**Mus musculus Plp1 (Myelin proteolipid protein)**

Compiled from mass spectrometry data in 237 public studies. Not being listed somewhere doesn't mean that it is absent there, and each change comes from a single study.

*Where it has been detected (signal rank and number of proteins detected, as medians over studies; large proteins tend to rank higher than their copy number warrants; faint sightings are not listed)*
  corpus callosum  no. 7 of 5100 (2 studies)
  brainstem  no. 7 of 5000 (2 studies, 2 to 12)
  ventral tegmental area  no. 6 of 3200 (1 study)
  spinal cord  no. 7 of 3300 (6 studies, 2 to 25)
  ventral mesencephalon  no. 5 of 1500 (1 study)
  medial forebrain bundle  no. 6 of 1500 (1 study)
  caudate putamen  no. 6 of 1500 (1 study)
  hypothalamus  no. 10 of 3900 (9 studies, middle half 8 to 22)
  thalamus  no. 15 of 5200 (2 studies, 5 to 25)
  cerebellum  no. 21 of 3600 (11 studies, middle half 11 to 34)
  striatum  no. 24 of 4700 (11 studies, middle half 15 to 40)
  circle of Willis  no. 23 of 4000 (1 study)
  hippocampus  no. 28 of 4000 (48 studies, middle half 11 to 91)
  hippocampal graft (Homo sapiens with Mus musculus)  no. 44 of 7600 (1 study)
  cerebral cortex  no. 41 of 4500 (15 studies, middle half 32 to 110)
  brain  no. 45 of 4400 (46 studies, middle half 9 to 110)
  olfactory bulb  no. 45 of 3600 (3 studies, 22 to 260)
  cortex  no. 44 of 2500 (5 studies, 41 to 130)
  prefrontal cortex  no. 71 of 5600 (4 studies, 62 to 83)
  nucleus accumbens  no. 42 of 1700 (4 studies, 8 to 65)
  spinal cord macrophages  no. 140 of 8400 (1 study)
  hippocampal CA pyramidal cell layer  no. 95 of 3800 (1 study)
  frontal cortex  no. 110 of 4200 (3 studies, 31 to 120)
  dorsal root ganglion  no. 160 of 7900 (3 studies, 26 to 650)
  forebrain excitatory neurons  no. 150 of 4700 (1 study)
  medial prefrontal cortex  no. 110 of 2400 (1 study)
  Purkinje cells  no. 130 of 2600 (1 study)
  midbrain  no. 190 of 5100 (1 study)
  motor cortex  no. 130 of 2100 (1 study)
  forebrain  no. 220 of 4700 (2 studies, 27 to 400)
  dentate gyrus  no. 200 of 3800 (2 studies, 15 to 380)
  sciatic nerve  no. 300 of 5500 (6 studies, 110 to 910)
  brain endothelial cells  no. 230 of 3100 (3 studies, 92 to 430)
  dentate gyrus granule cell layer  no. 260 of 3700 (1 study)
  inhibitory forebrain neurons  no. 270 of 3800 (1 study)
  cerebral microvessels  no. 250 of 2300 (1 study)
  cortical GFP-negative cells  no. 380 of 4700 (1 study)
  microglia  no. 420 of 5800 (7 studies, 27 to 1400)
  cancer-associated fibroblasts  no. 480 of 5500 (1 study)
  astrocytes  no. 540 of 6800 (2 studies, 58 to 1000)
  peripheral nerve  no. 370 of 2900 (1 study)
  hippocampal slice culture  no. 380 of 1800 (1 study)
  suprachiasmatic nucleus  no. 700 of 1500 (1 study)
  cortico-hippocampal neurons  no. 1200 of 3800 (1 study)
  back skin dermis  no. 1000 of 1900 (1 study)
  ear dermis  no. 1100 of 2000 (1 study)
  skeletal muscle fibers  no. 1100 of 1800 (1 study)
  paw skin  no. 2200 of 6900 (2 studies, 700 to 3700)
  superior mesenteric artery  no. 1500 of 2400 (1 study)
  mixed forebrain culture  no. 1800 of 3300 (1 study)
  thoracic aorta  no. 2900 of 7900 (1 study)
  stomach  no. 3000 of 7700 (1 study)
  full-grown oocytes  no. 2200 of 4200 (1 study)
  brown adipose tissue  no. 3300 of 6000 (3 studies, 1200 to 3700)
  adipose tissue  no. 3800 of 6500 (1 study)
  hippocampal neurons  no. 4600 of 8000 (1 study)
  peritoneal macrophages  no. 4600 of 6800 (1 study)

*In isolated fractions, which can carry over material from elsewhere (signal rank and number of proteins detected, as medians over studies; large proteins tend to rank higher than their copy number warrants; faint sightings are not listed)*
  brain and spinal cord, myelin  no. 1 of 4400 (1 study)
  cerebellum, synaptic membranes  no. 1 of 3000 (1 study)
  brain, myelin  no. 1 of 640 (5 studies, 1 to 2)
  striatum, synaptosomes  no. 5 of 7800 (1 study)
  spinal cord, insoluble fraction  no. 5 of 3800 (1 study)
  prefrontal cortex, synaptic membranes  no. 8 of 3100 (1 study)
  hippocampus, synaptic membranes  no. 8 of 2900 (1 study)
  hippocampus, plaque penumbra 1  no. 4 of 360 (1 study)
  hippocampus, plaque penumbra 2  no. 6 of 440 (1 study)
  hippocampus, P2 membrane fraction  no. 16 of 2900 (1 study)
  frontal cortex, synaptosomes  no. 18 of 2800 (1 study)
  hippocampus, senile plaques  no. 7 of 250 (1 study)
  striatum, extracellular vesicles  no. 14 of 790 (1 study)
  sciatic nerve, myelin  no. 20 of 1000 (1 study)
  brain, extracellular vesicles  no. 30 of 1300 (5 studies, 7 to 65)
  brain, membranes  no. 57 of 3900 (3 studies, 1 to 74)
  bone marrow, membranes  no. 91 of 8500 (1 study)
  cerebral cortex, cytosol  no. 92 of 8200 (1 study)
  forebrain, integral membranes  no. 48 of 1900 (1 study)
  inferior colliculus, synaptosome-enriched P2 fraction  no. 76 of 4700 (1 study)
  brain, synaptoneurosomes  no. 81 of 4300 (1 study)
  striatum, crude synaptosomes  no. 36 of 830 (1 study)
  synaptosomes  no. 64 of 2300 (2 studies, 7 to 120)
  cerebral cortex, synaptoneurosomes  no. 100 of 5500 (2 studies, 27 to 180)
  hippocampus, cytosol  no. 140 of 7800 (1 study)
  cerebral cortex, synaptosomes  no. 130 of 6400 (2 studies, 19 to 240)
  cerebral cortex, synaptic membranes  no. 55 of 1100 (1 study)
  B16-F10 cells, protein aggregates  no. 67 of 1400 (1 study)
  brain microvessels, microvascular fragments  no. 180 of 9100 (1 study)
  brain, mitochondria  no. 110 of 2400 (3 studies, 54 to 270)
  brain, synaptosomes  no. 110 of 1800 (1 study)
  Melan-A cells, extracellular vesicles  no. 81 of 830 (1 study)
  striatum, synaptic membranes  no. 150 of 2700 (2 studies, 3 to 290)
  hippocampus, synaptosomes  no. 220 of 3900 (6 studies, 14 to 590)
  cerebral cortex, synaptic fraction  no. 150 of 1700 (1 study)
  striatum synaptosomes, synaptosomes  no. 230 of 2500 (1 study)
  brain, amyloid plaques  no. 120 of 610 (1 study)
  brain, RNA-bound proteins (XRNAX)  no. 190 of 670 (1 study)
  hippocampus, autophagic vesicles  no. 330 of 1800 (1 study)
  striatum, synaptic mitochondria  no. 260 of 1000 (1 study)
  brain, nucleus  no. 510 of 3100 (1 study)
  cancer-associated fibroblasts, culture medium  no. 620 of 3400 (1 study)
  brain, pericentric heterochromatin  no. 730 of 2800 (1 study)

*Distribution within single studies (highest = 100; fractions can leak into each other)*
  cerebellum 100, telencephalon 36, skeletal muscle 11, lung 11, down to spleen 6
  brain 100, kidney 5, liver 5
  cerebellum 100, hippocampus 41, cerebral cortex 29
  brain 100, kidney 6, liver 6
  brain 100, skeletal muscle 1, subcutaneous white adipose tissue 1
  dorsal spinal cord 100, dorsal root ganglion 30, sciatic nerve 27, paw skin 7

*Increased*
  Lamp2a knockout vs wild type [cortex and hippocampus of mouse brain]: 1.9× (n=3)
  4 weeks vs 1 week of age [brain of C57BL/6J mice]: 180× (n=9)
  repetitive mild closed head injury with vehicle vs naive uninjured [brain of adult male C57BL/6 mice]: 1.9× (n=4)
  Atg16l1 knockout (tamoxifen) vs wild type (ethanol) [primary cortico-hippocampal neurons from Atg16l1flox:CAG-CreTmx mice cultured in vitro]: 3.9× (n=3)
  18 months vs 10 weeks of age [frontal cortex of wild-type mice]: 1.8× (n=4)

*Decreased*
  Pex2 knockout vs control [brainstem of 10-day-old mice]: 1.9× (n=5)
  insulin glargine vs vehicle, in Atm knockout [cerebellum of adult mice]: 1.5× (n=3)
  Pex2 knockout vs control [cerebellum of 10-day-old mice]: 2.5× (n=5)
  Pex2 knockout vs control [cerebral cortex of 10-day-old mice]: 2.8× (n=5)
  4F mini-oocytes (day 21) vs in vivo fully grown oocytes [oocyte-like cells (mini-oocytes) induced in culture from mouse embryonic stem cells vs fully grown oocytes collected from ovaries of mice]: quantified only in In vivo oocytes (n=3)
  8F mini-oocytes (day 21) vs in vivo fully grown oocytes [oocyte-like cells (mini-oocytes) induced in culture from mouse embryonic stem cells vs fully grown oocytes collected from ovaries of mice]: quantified only in In vivo oocytes (n=3)
  R6/2 vs non-carrier, both with astrocyte-targeted ZFP [striatum of mice]: 2.2× (n=3)

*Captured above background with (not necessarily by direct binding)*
  astrocyte TurboID endfoot pull-down vs tdTomato control pull-down, both PBS-injected [streptavidin pull-downs of biotinylated proteins from isolated cortical blood vessels of adult mice with astrocyte-specific AAV expression]: 4.4× (n=3)
  astrocyte TurboID endfoot pull-down vs tdTomato control pull-down, both LPS-injected [streptavidin pull-downs of biotinylated proteins from isolated cortical blood vessels of adult mice with astrocyte-specific AAV expression]: 4.4× (n=3)
  anti-14-3-3θ pull-down vs rabbit IgG pull-down in Cre control mice [anti-14-3-3θ pull-downs from cortex of 3-month-old mice vs rabbit IgG control pull-downs from cortex of 3-month-old mice]: 5.6× (n=12)
  PSD95-FLAG pull-down vs no-FLAG control [anti-FLAG pull-downs from hippocampus of P150 mice]: 13× (n=3)
  B2 SINE 5' fragment RNA pull-down vs biotin-only pull-down [sciatic nerve axoplasm of mice, pulled down with biotinylated RNA]: 3.1× (n=3)
  B2 SINE 3' fragment RNA pull-down vs biotin-only pull-down [sciatic nerve axoplasm of mice, pulled down with biotinylated RNA]: 2.8× (n=3)

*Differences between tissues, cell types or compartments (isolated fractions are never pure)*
  brain capillary fraction vs whole brain lysate [Mus musculus]: 2.4× lower (n=4)
  isolated brain endothelial cells vs full brain tissue [Mus musculus]: 11× lower (n=4)
  dentate gyrus granule cells vs CA pyramidal cells [Mus musculus]: 2.2× lower (n=2)
  dorsal spinal cord vs dorsal root ganglia [Mus musculus]: 3.2× higher (n=6)
  kidney vs brain [Mus musculus]: 20× lower (n=2)
  kidney vs brain [Mus musculus]: 17× lower (n=2)
  liver vs brain [Mus musculus]: 22× lower (n=2)
  liver vs brain [Mus musculus]: 18× lower (n=2)
  telencephalon vs cerebellum [Mus musculus]: 2.7× lower (n=4)